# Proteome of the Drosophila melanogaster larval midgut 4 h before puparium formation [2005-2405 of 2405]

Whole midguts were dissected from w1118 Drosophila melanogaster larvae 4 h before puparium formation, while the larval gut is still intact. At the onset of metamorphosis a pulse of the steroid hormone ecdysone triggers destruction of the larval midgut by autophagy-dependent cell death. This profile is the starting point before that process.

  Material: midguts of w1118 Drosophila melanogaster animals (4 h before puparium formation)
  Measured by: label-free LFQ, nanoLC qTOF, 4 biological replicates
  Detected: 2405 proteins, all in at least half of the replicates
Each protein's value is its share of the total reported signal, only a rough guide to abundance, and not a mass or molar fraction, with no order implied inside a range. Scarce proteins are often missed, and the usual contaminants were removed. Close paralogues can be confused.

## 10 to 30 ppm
{"gene_name": "A0A0B4K891", "protein": "CG8963, isoform E"}
{"gene_name": "A1Z9L9", "protein": "IP09951p, partial"}
{"gene_name": "Acbp8", "protein": "LD35087p"}
{"gene_name": "AGO2", "protein": "Protein argonaute-2"}
{"gene_name": "AIMP3", "protein": "AaRS-interacting multifunctional protein 3"}
{"gene_name": "Alg1", "protein": "ALG1, chitobiosyldiphosphodolichol beta-mannosyltransferase"}
{"gene_name": "anon-EST:Posey268", "protein": "RE33981p"}
{"gene_name": "anon-WO0118547.367", "protein": "3-oxoacyl-[acyl-carrier-protein] synthase"}
{"gene_name": "aPKC", "protein": "Atypical protein kinase C"}
{"gene_name": "Atet", "protein": "ABC transporter expressed in trachea, isoform C"}
{"gene_name": "Atg3", "protein": "Autophagy-related protein 3"}
{"gene_name": "Atg7", "protein": "Autophagy-related 7, isoform A"}
{"gene_name": "Atx2", "protein": "Ataxin-2 homolog"}
{"gene_name": "Bap55", "protein": "Brahma associated protein 55kD"}
{"gene_name": "bark", "protein": "Protein bark beetle"}
{"gene_name": "bbg", "protein": "Big bang, isoform J"}
{"gene_name": "BcDNA:LD24586", "protein": "Ribosome biogenesis regulatory protein"}
{"gene_name": "BcDNA:RE30174", "protein": "CG16985 protein"}
{"gene_name": "BcDNA:RE60135", "protein": "CG6610, isoform A"}
{"gene_name": "BEST:LD30049", "protein": "CG5704, isoform A"}
{"gene_name": "beta-Man", "protein": "Beta-Mannosidase, isoform H"}
{"gene_name": "brm", "protein": "ATP-dependent helicase brm"}
{"gene_name": "brun", "protein": "Protein brunelleschi"}
{"gene_name": "Bulli", "protein": "Regulator of MON1-CCZ1 complex"}
{"gene_name": "CanB2/CanB", "protein": "Calcineurin subunit B type 2"}
{"gene_name": "Caper", "protein": "Caper, isoform A"}
{"gene_name": "car", "protein": "Vacuolar protein sorting-associated protein 33A"}
{"gene_name": "Ccz1", "protein": "Vacuolar fusion protein CCZ1 homolog"}
{"gene_name": "Ced-12", "protein": "Ced-12"}
{"gene_name": "CG10038", "protein": "FAM172 family protein homolog CG10038"}
{"gene_name": "CG10300", "protein": "CRAL-TRIO domain-containing protein"}
{"gene_name": "CG1218", "protein": "Histone PARylation factor 1-like"}
{"gene_name": "CG17167-RA", "protein": "Uncharacterized protein, isoform E"}
{"gene_name": "CG17528", "protein": "Serine/threonine-protein kinase CG17528"}
{"gene_name": "CG17544", "protein": "Acyl-coenzyme A oxidase"}
{"gene_name": "CG18493", "protein": "Serine protease K12H4.7"}
{"gene_name": "CG2159", "protein": "GH16843p"}
{"gene_name": "CG2747", "protein": "CG2747, isoform D"}
{"gene_name": "CG3149", "protein": "Man(5)GlcNAc(2)-PP-dolichol translocation protein RFT1"}
{"gene_name": "CG32486", "protein": "Zinc finger TRAF-type-containing protein 1 homolog"}
{"gene_name": "CG33090", "protein": "Non-lysosomal glucosylceramidase"}
{"gene_name": "CG34126-RB", "protein": "Uncharacterized protein, isoform D"}
{"gene_name": "CG3961-RD", "protein": "CG3961, isoform D"}
{"gene_name": "CG4364", "protein": "Pescadillo homolog"}
{"gene_name": "CG5381-RA", "protein": "CG5381, isoform D"}
{"gene_name": "CG6316", "protein": "LD47413p"}
{"gene_name": "CG6403", "protein": "CG6403, isoform A"}
{"gene_name": "CG6839", "protein": "LP09690p"}
{"gene_name": "CG7601", "protein": "Dehydrogenase/reductase SDR family protein 7-like"}
{"gene_name": "CG8549", "protein": "CG8549, isoform A"}
{"gene_name": "CG8665-RA", "protein": "10-formyltetrahydrofolate dehydrogenase"}
{"gene_name": "CG9112", "protein": "Reticulocalbin-3"}
{"gene_name": "CG9153", "protein": "CG9153, isoform A"}
{"gene_name": "CG9286", "protein": "Protein BCCIP homolog"}
{"gene_name": "CG9332", "protein": "Glyoxylate reductase/hydroxypyruvate reductase"}
{"gene_name": "CG9572-RB", "protein": "CG9572, isoform D"}
{"gene_name": "CG9705", "protein": "Cold shock domain-containing protein CG9705"}
{"gene_name": "CG9706-RA", "protein": "CG9706, isoform A"}
{"gene_name": "cin", "protein": "Molybdenum cofactor synthesis protein cinnamon"}
{"gene_name": "Cip4", "protein": "Cdc42-interacting protein 4, isoform C"}
{"gene_name": "cN-IIIB", "protein": "7-methylguanosine phosphate-specific 5'-nucleotidase"}
{"gene_name": "Cog3", "protein": "Conserved oligomeric Golgi complex subunit 3"}
{"gene_name": "Cpr65Av", "protein": "Cuticular protein 65Av"}
{"gene_name": "Cpsf160", "protein": "Cleavage and polyadenylation specificity factor subunit 1"}
{"gene_name": "Cpsf73", "protein": "Cleavage and polyadenylation specificity factor 73"}
{"gene_name": "Crk", "protein": "Adapter molecule Crk"}
{"gene_name": "CSN7", "protein": "COP9 signalosome complex subunit 7"}
{"gene_name": "CstF-64", "protein": "Cleavage stimulation factor 64 kilodalton subunit"}
{"gene_name": "CT14230", "protein": "DUF753 domain-containing protein"}
{"gene_name": "Ctl1", "protein": "Choline transporter-like 1"}
{"gene_name": "Cyp4d14", "protein": "Probable cytochrome P450 4d14"}
{"gene_name": "Dci", "protein": "Dodecenoyl-CoA delta-isomerase"}
{"gene_name": "Dcp-1", "protein": "Caspase-1"}
{"gene_name": "DCTN4-p62", "protein": "Dynactin 4, p62 subunit"}
{"gene_name": "DIP2", "protein": "Disco-interacting protein 2"}
{"gene_name": "Dmel\\CG11964", "protein": "LD41978p"}
{"gene_name": "Dmel\\CG12519", "protein": "GEO09638p1"}
{"gene_name": "Dmel\\CG13907", "protein": "GH22266p"}
{"gene_name": "Dmel\\CG14411", "protein": "FI17948p1"}
{"gene_name": "Dmel\\CG14695", "protein": "IP09589p"}
{"gene_name": "Dmel\\CG15153", "protein": "CUB domain-containing protein"}
{"gene_name": "Dmel\\CG1575", "protein": "CG1575, isoform A"}
{"gene_name": "Dmel\\CG1635", "protein": "LD44914p"}
{"gene_name": "Dmel\\CG1774", "protein": "CG1774, isoform A"}
{"gene_name": "Dmel\\CG17883", "protein": "RE60063p"}
{"gene_name": "Dmel\\CG30345", "protein": "IP12271p"}
{"gene_name": "Dmel\\CG42307", "protein": "GH15104p1"}
{"gene_name": "Dmel\\CG4645", "protein": "Protein YIPF"}
{"gene_name": "Dmel\\CG5290", "protein": "FI02004p"}
{"gene_name": "Dmel\\CG5883", "protein": "Chitin-binding type-2 domain-containing protein"}
{"gene_name": "Dmel\\CG6012", "protein": "MIP25013p"}
{"gene_name": "Dmel\\CG6962", "protein": "LD28817p"}
{"gene_name": "Dmel\\CG7382", "protein": "Mitochondrial import inner membrane translocase subunit Tim21"}
{"gene_name": "Dmel\\CG8034", "protein": "CG8034, isoform B"}
{"gene_name": "Dmel\\CG8149", "protein": "LD31448p"}
{"gene_name": "Dmel\\CG8545", "protein": "LD11307p"}
{"gene_name": "Drsl2", "protein": "Dro2 protein"}
{"gene_name": "e(r)", "protein": "Protein enhancer of rudimentary"}
{"gene_name": "ebo", "protein": "Ellipsoid body open, isoform A"}
{"gene_name": "EG:100G10.7", "protein": "CG2658, isoform A"}
{"gene_name": "Elp2", "protein": "Elongator complex protein 2"}
{"gene_name": "EMC8-9", "protein": "ER membrane protein complex subunit 8/9 homolog"}
{"gene_name": "EP(2)2054", "protein": "CG6701, isoform B"}
{"gene_name": "Epg5", "protein": "Ectopic P granules protein 5 homolog"}
{"gene_name": "FBgn 33734", "protein": "CG8520, isoform A"}
{"gene_name": "Fcp1", "protein": "TFIIF-interacting CTD phosphatase, isoform A"}
{"gene_name": "flfl", "protein": "Serine/threonine-protein phosphatase 4 regulatory subunit 3"}
{"gene_name": "frj", "protein": "Membrane-bound acylglycerophosphatidylinositol O-acyltransferase frj"}
{"gene_name": "fs(1)h", "protein": "Homeotic protein female sterile"}
{"gene_name": "galla-2", "protein": "MIP18 family protein galla-2"}
{"gene_name": "GckIII", "protein": "non-specific serine/threonine protein kinase"}
{"gene_name": "gfzf", "protein": "GST-containing FLYWCH zinc-finger protein"}
{"gene_name": "Gga", "protein": "Golgi-localized, gamma-adaptin ear containing, ARF binding protein"}
{"gene_name": "gh06087", "protein": "CG9515, isoform A"}
{"gene_name": "GlcAT-I", "protein": "Galactosylgalactosylxylosylprotein 3-beta-glucuronosyltransferase I"}
{"gene_name": "Gli", "protein": "RE37203p"}
{"gene_name": "HDAC6", "protein": "Histone deacetylase 6, isoform F"}
{"gene_name": "hdly", "protein": "Hadley, isoform A"}
{"gene_name": "Heatr1", "protein": "HEAT repeat-containing protein 1 homolog"}
{"gene_name": "Hpr1", "protein": "Hpr1"}
{"gene_name": "Hyccin", "protein": "CG6406, isoform A"}
{"gene_name": "Impbeta11", "protein": "Importin beta11"}
{"gene_name": "Jasper", "protein": "CG7946, isoform A"}
{"gene_name": "Kdm5", "protein": "Lysine-specific demethylase 5"}
{"gene_name": "Klp10A", "protein": "Kinesin-like protein Klp10A"}
{"gene_name": "koi", "protein": "Klaroid, isoform D"}
{"gene_name": "l(1)G0232", "protein": "Protein tyrosine phosphatase Meg2, isoform G"}
{"gene_name": "l(2)06496", "protein": "CG9893 protein"}
{"gene_name": "l(2)09851", "protein": "Lethal (2) 09851, isoform A"}
{"gene_name": "l(3)76BDm", "protein": "FI18195p1"}
{"gene_name": "larp", "protein": "La-related protein 1"}
{"gene_name": "Lasp", "protein": "LIM and SH3 domain protein Lasp"}
{"gene_name": "lolal", "protein": "Longitudinals lacking protein-like"}
{"gene_name": "Lsm12a", "protein": "LSM12 homolog A"}
{"gene_name": "M1BP", "protein": "LD30467p"}
{"gene_name": "M9NE71", "protein": "GRAM domain containing 1B, isoform G"}
{"gene_name": "mago", "protein": "Protein mago nashi"}
{"gene_name": "MAPk-Ak2", "protein": "MAP kinase-activated protein kinase 2"}
{"gene_name": "mats", "protein": "MOB kinase activator-like 1"}
{"gene_name": "Mayo", "protein": "Mayo"}
{"gene_name": "Mcm6", "protein": "DNA replication licensing factor Mcm6"}
{"gene_name": "Mdr50", "protein": "P-glycoprotein/multidrug resistance protein"}
{"gene_name": "mEFG1", "protein": "Elongation factor G, mitochondrial"}
{"gene_name": "mew", "protein": "Integrin alpha-PS1"}
{"gene_name": "MFS17", "protein": "Major facilitator superfamily transporter 17, isoform F"}
{"gene_name": "Mical", "protein": "[F-actin]-monooxygenase Mical"}
{"gene_name": "Moca-cyp", "protein": "Peptidylprolyl cis-trans isomerase"}
{"gene_name": "mora", "protein": "Cysteine and histidine-rich domain-containing protein morgana"}
{"gene_name": "Mrp4", "protein": "Multidrug resistance protein 4 ortholog"}
{"gene_name": "mRpL15", "protein": "Large ribosomal subunit protein uL15m"}
{"gene_name": "mRpL24", "protein": "Large ribosomal subunit protein uL24m"}
{"gene_name": "mRpS22", "protein": "GH07821p"}
{"gene_name": "mRpS23", "protein": "Mitochondrial ribosomal protein S23"}
{"gene_name": "mRpS30", "protein": "GH05406p"}
{"gene_name": "mt:ND4", "protein": "NADH dehydrogenase subunit 4, partial (mitochondrion)"}
{"gene_name": "Mtmr6", "protein": "phosphatidylinositol-3,5-bisphosphate 3-phosphatase"}
{"gene_name": "Muc68E", "protein": "Mucin 68E"}
{"gene_name": "Nadsyn", "protein": "Glutamine-dependent NAD(+) synthetase"}
{"gene_name": "nclb", "protein": "Periodic tryptophan protein 1 homolog"}
{"gene_name": "Ndc1", "protein": "Nucleoporin Ndc1"}
{"gene_name": "NdufV3", "protein": "NADH:ubiquinone oxidoreductase subunit V3"}
{"gene_name": "Nepl21", "protein": "BcDNA.GH07188"}
{"gene_name": "Non3", "protein": "Ribosome production factor 2 homolog"}
{"gene_name": "Npc1a", "protein": "Niemann-Pick type C-1a, isoform E"}
{"gene_name": "Nuak", "protein": "LP05937p"}
{"gene_name": "Nup75", "protein": "Nuclear pore complex protein Nup75"}
{"gene_name": "Nup93-2", "protein": "Nuclear pore protein"}
{"gene_name": "Oat", "protein": "Ornithine aminotransferase, mitochondrial"}
{"gene_name": "Oatp33Ea", "protein": "LD33016p"}
{"gene_name": "Ocrl", "protein": "LP11751p"}
{"gene_name": "ome", "protein": "Venom dipeptidyl peptidase 4"}
{"gene_name": "opm", "protein": "Opossum, isoform A"}
{"gene_name": "oya", "protein": "Guanylate kinase"}
{"gene_name": "PCNA", "protein": "Proliferating cell nuclear antigen"}
{"gene_name": "Pi4KIIalpha", "protein": "Phosphatidylinositol 4-kinase type 2"}
{"gene_name": "PIG-S", "protein": "Phosphatidylinositol glycan anchor biosynthesis, class S ortholog"}
{"gene_name": "pins", "protein": "LD33695p"}
{"gene_name": "Polr1B", "protein": "DNA-directed RNA polymerase I subunit RPA2"}
{"gene_name": "Polr2C", "protein": "DNA-directed RNA polymerase II subunit RPB3"}
{"gene_name": "Ppcs", "protein": "Phosphopantothenoylcysteine synthetase, isoform A"}
{"gene_name": "ppl", "protein": "Glycine cleavage system H protein, mitochondrial"}
{"gene_name": "Prp6", "protein": "CG6841, isoform A"}
{"gene_name": "pst", "protein": "Pastrel, isoform E"}
{"gene_name": "Pus7", "protein": "Pseudouridylate synthase 7 homolog"}
{"gene_name": "pyd3", "protein": "Beta-alanine synthase"}
{"gene_name": "Q9VRQ1", "protein": "CG5537, isoform A"}
{"gene_name": "Q9VZG5", "protein": "Uncharacterized protein, isoform D"}
{"gene_name": "Rab18", "protein": "GH11193p"}
{"gene_name": "Rab3GAP1", "protein": "Rab3 GTPase-activating protein catalytic subunit"}
{"gene_name": "RanBP3", "protein": "Ran binding protein 3, isoform B"}
{"gene_name": "rb", "protein": "AP-3 complex subunit beta"}
{"gene_name": "Reg-2", "protein": "Rhythmically expressed gene 2 protein"}
{"gene_name": "rept", "protein": "RuvB-like helicase 2"}
{"gene_name": "Rfk", "protein": "Putative riboflavin kinase"}
{"gene_name": "Rint1", "protein": "RINT1-like protein"}
{"gene_name": "Rip11", "protein": "GH05001p"}
{"gene_name": "rogdi", "protein": "Protein rogdi"}
{"gene_name": "Rox8", "protein": "Rox8, isoform B"}
{"gene_name": "Rrp40", "protein": "Exosome complex component RRP40"}
{"gene_name": "RtcB", "protein": "RNA-splicing ligase RtcB homolog"}
{"gene_name": "RyR", "protein": "Ryanodine receptor"}
{"gene_name": "Saf-B", "protein": "LP03039p"}
{"gene_name": "salsa", "protein": "RNA helicase aquarius"}
{"gene_name": "Sara", "protein": "Zinc finger FYVE domain-containing protein"}
{"gene_name": "SCCRO", "protein": "DCN1-like protein 1"}
{"gene_name": "sda", "protein": ""}
{"gene_name": "Sec3", "protein": "Exocyst complex component 1"}
{"gene_name": "Sec8", "protein": "Exocyst complex component 4"}
{"gene_name": "shg", "protein": "DE-cadherin"}
{"gene_name": "Shrm", "protein": "Protein Shroom"}
{"gene_name": "sigmar", "protein": "Protein salivary glands marred"}
{"gene_name": "slik", "protein": "Sterile20-like kinase, isoform A"}
{"gene_name": "SmF", "protein": "Small nuclear ribonucleoprotein F"}
{"gene_name": "Snr1", "protein": "GH08712p"}
{"gene_name": "snRNP-U1-70K", "protein": "U1 small nuclear ribonucleoprotein 70 kDa"}
{"gene_name": "snz", "protein": "AT01932p"}
{"gene_name": "SPoCk", "protein": "Calcium-transporting ATPase"}
{"gene_name": "Spt6", "protein": "Transcription elongation factor SPT6"}
{"gene_name": "Ssk", "protein": "Protein snakeskin"}
{"gene_name": "Su(dx)", "protein": "E3 ubiquitin-protein ligase Su(dx)"}
{"gene_name": "sud1", "protein": "Prolyl 3-hydroxylase sudestada1"}
{"gene_name": "Surf1", "protein": "SURF1-like protein"}
{"gene_name": "swm", "protein": "Zinc finger protein swm"}
{"gene_name": "sws", "protein": "Neuropathy target esterase sws"}
{"gene_name": "Syx1A", "protein": "Syntaxin-1A"}
{"gene_name": "Syx7", "protein": "LD23667p"}
{"gene_name": "Tailor", "protein": "Terminal uridylyltransferase Tailor"}
{"gene_name": "Taz", "protein": "Tafazzin"}
{"gene_name": "TBCB", "protein": "Tubulin-binding cofactor B"}
{"gene_name": "TBPH", "protein": "TAR DNA-binding protein-43 homolog, isoform A"}
{"gene_name": "Tcs5", "protein": "non-specific serine/threonine protein kinase"}
{"gene_name": "Tdc1", "protein": "FI02861p"}
{"gene_name": "TFAM", "protein": "LD40493p"}
{"gene_name": "tho2", "protein": "THO complex subunit 2"}
{"gene_name": "Trm1", "protein": "tRNA (guanine(26)-N(2))-dimethyltransferase"}
{"gene_name": "Tsp42Ee", "protein": "Tetraspanin"}
{"gene_name": "TTLL12", "protein": "LD38689p"}
{"gene_name": "Uba3", "protein": "Nedd8-activating enzyme E1 catalytic subunit"}
{"gene_name": "Ucp4A", "protein": "RH64870p"}
{"gene_name": "Ufc1", "protein": "Ubiquitin-fold modifier-conjugating enzyme 1"}
{"gene_name": "Use1", "protein": "Vesicle transport protein USE1"}
{"gene_name": "Usp16-45", "protein": "Ubiquitin carboxyl-terminal hydrolase 16/45"}
{"gene_name": "Usp39", "protein": "Ubiquitin carboxyl-terminal hydrolase 39"}
{"gene_name": "Vav", "protein": "Protein vav"}
{"gene_name": "Vps2", "protein": "RH72336p"}
{"gene_name": "Vps37B", "protein": "LD45836p"}
{"gene_name": "Vta1", "protein": "Vacuolar protein sorting-associated protein VTA1 homolog"}

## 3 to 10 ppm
{"gene": "141233_at", "name": "CG5966, isoform A"}
{"gene": "Akt", "name": "RAC serine/threonine-protein kinase"}
{"gene": "APP-BP1", "name": "Nedd8-activating enzyme E1 regulatory subunit"}
{"gene": "arm", "name": "Armadillo segment polarity protein"}
{"gene": "Ate1", "name": "Arginyl-tRNA--protein transferase 1"}
{"gene": "Atg17", "name": "Autophagy-related 17, isoform B"}
{"gene": "ATPsynE", "name": "9 kD basic protein"}
{"gene": "beg", "name": "Probable malonyl-CoA-acyl carrier protein transacylase, mitochondrial"}
{"gene": "BI-1", "name": "Bax inhibitor 1"}
{"gene": "Bruce", "name": "BIR repeat containing ubiquitin-conjugating enzyme, isoform C"}
{"gene": "by", "name": "Blistery, isoform A"}
{"gene": "CalpA", "name": "Calpain-A"}
{"gene": "CaMKII", "name": "Calcium/calmodulin-dependent protein kinase type II alpha chain"}
{"gene": "Cdc5", "name": "Cell division cycle 5 ortholog, isoform A"}
{"gene": "CG14714", "name": "RH52642p"}
{"gene": "CG15111", "name": "Uncharacterized protein, isoform A"}
{"gene": "CG30491;CG30495", "name": "NADP-retinol dehydrogenase"}
{"gene": "CG32750", "name": "Vanin-like protein 3"}
{"gene": "CG4829-RD", "name": "RE65605p"}
{"gene": "CG5001-RA", "name": "CG5001, isoform C"}
{"gene": "CG5004", "name": "LD03231p"}
{"gene": "CG5641", "name": "Interleukin enhancer-binding factor 2 homolog"}
{"gene": "CG6227", "name": "Probable ATP-dependent RNA helicase DDX46"}
{"gene": "CG6579-RB", "name": "FI10950p"}
{"gene": "CG6693", "name": "J domain-containing protein CG6693"}
{"gene": "CG8379-RB", "name": "CG8379, isoform A"}
{"gene": "CG8475", "name": "Probable phosphorylase b kinase regulatory subunit beta"}
{"gene": "Chro", "name": "SD06626p"}
{"gene": "Cnot4", "name": "Cnot 4 homologue, isoform G"}
{"gene": "CT10168", "name": "CG3036, isoform A"}
{"gene": "ctrip", "name": "CTRIP isoform B"}
{"gene": "cyp33", "name": "Peptidyl-prolyl cis-trans isomerase E"}
{"gene": "Dhdds", "name": "Ditrans,polycis-polyprenyl diphosphate synthase ((2E,6E)-farnesyl diphosphate specific)"}
{"gene": "Dif", "name": "Dorsal-related immunity factor Dif"}
{"gene": "Dmel\\CG10086", "name": "RE33762p"}
{"gene": "Dmel\\CG10286", "name": "GH12023p"}
{"gene": "Dmel\\CG10737", "name": "IP14914p"}
{"gene": "Dmel\\CG14434", "name": "CG14434-PA"}
{"gene": "Dmel\\CG15602", "name": "IP09819p"}
{"gene": "Dmel\\CG1824", "name": "Mitochondrial potassium channel ATP-binding subunit"}
{"gene": "Dmel\\CG18528", "name": "RE57978p"}
{"gene": "Dmel\\CG3534", "name": "Xylulose kinase"}
{"gene": "Dmel\\CG44242", "name": "GM12693p"}
{"gene": "Dmel\\CG4554", "name": "Uncharacterized protein"}
{"gene": "Dmel\\CG5149", "name": "MTOR-associated protein MEAK7"}
{"gene": "Dmel\\CG6055", "name": "CG6055, isoform A"}
{"gene": "Dmel\\CG6937", "name": "RRM domain-containing protein"}
{"gene": "Dmel\\CG8353", "name": "CG8353, isoform A"}
{"gene": "Dmel\\CG8441", "name": "CG8441, isoform A"}
{"gene": "Dmel\\CG8613", "name": "RE10908p"}
{"gene": "Dmel\\CG9784", "name": "CG9784, isoform A"}
{"gene": "Dmtn", "name": "LD47668p"}
{"gene": "DnaJ-H", "name": "AT04231p"}
{"gene": "dre4", "name": "FACT complex subunit spt16"}
{"gene": "ebi", "name": "F-box-like/WD repeat-containing protein ebi"}
{"gene": "EG:118B3.2", "name": "Split discs, isoform G"}
{"gene": "EG:131F2.3", "name": "EG:131F2.3 protein"}
{"gene": "fau", "name": "Protein anoxia up-regulated"}
{"gene": "Gclc", "name": "Glutamate--cysteine ligase"}
{"gene": "holn1", "name": "CD2 antigen cytoplasmic tail-binding protein 2 homolog"}
{"gene": "i207", "name": "FI20216p1"}
{"gene": "iPLA2-VIA", "name": "Calcium-independent phospholipase A2 VIA, isoform A"}
{"gene": "krz", "name": "Kurtz arrestin"}
{"gene": "l(2)k09848", "name": "CG7845, isoform A"}
{"gene": "l(3)03670", "name": "Lethal (3) 03670"}
{"gene": "l(3)72Dr", "name": "Lethal (3) 72Dr"}
{"gene": "L0MLJ3", "name": "CG1674, isoform M"}
{"gene": "LKR", "name": "Lysine ketoglutarate reductase/saccharopine dehydrogenase, isoform A"}
{"gene": "LpR1", "name": "Lipophorin receptor 1, isoform P"}
{"gene": "Lrpprc2", "name": "LD01992p, partial"}
{"gene": "M9NF03", "name": "Uncharacterized protein, isoform F"}
{"gene": "M9PGB6", "name": "CG7519, isoform B"}
{"gene": "Mettl1", "name": "tRNA (guanine-N(7)-)-methyltransferase"}
{"gene": "mgl", "name": "Megalin, isoform A"}
{"gene": "mod(mdg4)", "name": "Modifier of mdg4"}
{"gene": "Mon1", "name": "Vacuolar fusion protein MON1 homolog"}
{"gene": "mRpL53", "name": "Large ribosomal subunit protein mL53"}
{"gene": "mRpS16", "name": "Small ribosomal subunit protein bS16m"}
{"gene": "mRpS34", "name": "Mitochondrial ribosomal protein S34"}
{"gene": "Mvl", "name": "Protein Malvolio"}
{"gene": "NAA20", "name": ""}
{"gene": "Noc2", "name": "Nucleolar complex protein 2"}
{"gene": "nocte", "name": "No circadian temperature entrainment, isoform D"}
{"gene": "Non1", "name": "Nucleolar GTP-binding protein 1"}
{"gene": "Nup54", "name": "Probable nucleoporin Nup54"}
{"gene": "obst-J", "name": "Obstructor-J"}
{"gene": "P5cr", "name": "Pyrroline-5-carboxylate reductase"}
{"gene": "Parg", "name": "Poly(ADP-ribose) glycohydrolase"}
{"gene": "Patronin", "name": "Patronin"}
{"gene": "PDCD-5", "name": "GEO07442p1"}
{"gene": "Pgant7", "name": "N-acetylgalactosaminyltransferase 7"}
{"gene": "Phyhd1", "name": "Phytanoyl-CoA dioxygenase domain containing 1"}
{"gene": "PI31", "name": "Proteasome inhibitor PI31 subunit"}
{"gene": "Piezo", "name": "Piezo-type mechanosensitive ion channel component"}
{"gene": "Polr2E", "name": "DNA-directed RNA polymerases I, II, and III subunit RPABC1"}
{"gene": "Pop2", "name": "poly(A)-specific ribonuclease"}
{"gene": "Pp4-19C", "name": "Serine/threonine-protein phosphatase 4 catalytic subunit"}
{"gene": "ptch", "name": "28S rRNA (uridine-N(3))-methyltransferase"}
{"gene": "Q9VHC4", "name": "CG8176, isoform A"}
{"gene": "Q9VN39", "name": "CG9775, isoform A"}
{"gene": "Q9VUI8", "name": "CG5114, isoform A"}
{"gene": "RabGGTa", "name": "Geranylgeranyl transferase type-2 subunit alpha"}
{"gene": "raptor", "name": "Raptor, isoform B"}
{"gene": "Rcd-1", "name": "Required for cell differentiation 1 ortholog, isoform C"}
{"gene": "RhoGAPp190", "name": "Rho GTPase-activating protein 190"}
{"gene": "Rtn4ip1", "name": "NAD(P)H oxidoreductase RTN4IP1, mitochondrial"}
{"gene": "ry", "name": "Xanthine dehydrogenase"}
{"gene": "sals", "name": "GH01093p"}
{"gene": "Sap47", "name": "Synapse-associated protein of 47 kDa"}
{"gene": "sbr", "name": "Nuclear RNA export factor 1"}
{"gene": "Sf3b2", "name": "CG3605, isoform A"}
{"gene": "Sgs5", "name": "Salivary glue protein Sgs-5"}
{"gene": "SIDL", "name": "Trafficking protein particle complex subunit 10"}
{"gene": "Sirt2", "name": "NAD-dependent protein deacetylase Sirt2"}
{"gene": "sktl", "name": "Phosphatidylinositol 4-phosphate 5-kinase type-1 sktl"}
{"gene": "sky", "name": "GTPase-activating protein skywalker"}
{"gene": "slif", "name": "LD37241p"}
{"gene": "slmb", "name": "LD08669p"}
{"gene": "Snap29", "name": "LD03592p"}
{"gene": "sowah", "name": "Sosondowah, isoform J"}
{"gene": "SpdS", "name": "Spermidine synthase, isoform A"}
{"gene": "spin", "name": "Protein spinster"}
{"gene": "Spn43Aa", "name": "Serpin 43Aa"}
{"gene": "sra", "name": "Protein sarah"}
{"gene": "Ssb-c31a", "name": "RNA polymerase II transcriptional coactivator"}
{"gene": "Sym", "name": "Symplekin"}
{"gene": "Taf6", "name": "Transcription initiation factor TFIID subunit 6"}
{"gene": "TfIIEalpha", "name": "General transcription factor IIE subunit 1"}
{"gene": "TfIIFalpha", "name": "General transcription factor IIF subunit 1"}
{"gene": "Tpc1", "name": "Mitochondrial thiamine pyrophosphate carrier"}
{"gene": "trc", "name": "Serine/threonine-protein kinase tricornered"}
{"gene": "Trc8", "name": "Protein TRC8 homolog"}
{"gene": "Trmt61", "name": "tRNA (adenine(58)-N(1))-methyltransferase catalytic subunit TRMT61A"}
{"gene": "Trpml", "name": "SD02261p"}
{"gene": "TrpRS-m", "name": "tryptophan--tRNA ligase"}
{"gene": "tst", "name": "LD23303p"}
{"gene": "twin", "name": "CCR4, partial"}
{"gene": "Upf1", "name": "Regulator of nonsense transcripts 1 homolog"}
{"gene": "Vps39", "name": "Vacuolar protein sorting-associated protein 39 homolog"}
{"gene": "Wdr82", "name": "WD repeat-containing protein 82"}
{"gene": "ytr", "name": "U4/U6.U5 small nuclear ribonucleoprotein 27 kDa protein"}

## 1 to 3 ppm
{"symbol": "CG7337-RB", "description": "CG7337, isoform H"}
{"symbol": "Dmel\\CG31195", "description": "MIP05539p"}
{"symbol": "Dpy-30L1", "description": "Protein dpy-30 homolog"}
{"symbol": "JMJD6", "description": "Bifunctional arginine demethylase and lysyl-hydroxylase JMJD6"}
{"symbol": "M9PFQ9", "description": "Uncharacterized protein, isoform E"}
{"symbol": "MRG15", "description": "NuA4 complex subunit EAF3 homolog"}
{"symbol": "osa", "description": "Trithorax group protein osa"}
{"symbol": "prc", "description": "Pericardin"}
{"symbol": "r2d2", "description": "R2D2"}
{"symbol": "Spn42De", "description": "RE02548p"}
{"symbol": "tn", "description": "Thin, isoform F"}
{"symbol": "Tom5", "description": "RH17559p"}
{"symbol": "unk", "description": "RING finger protein unkempt"}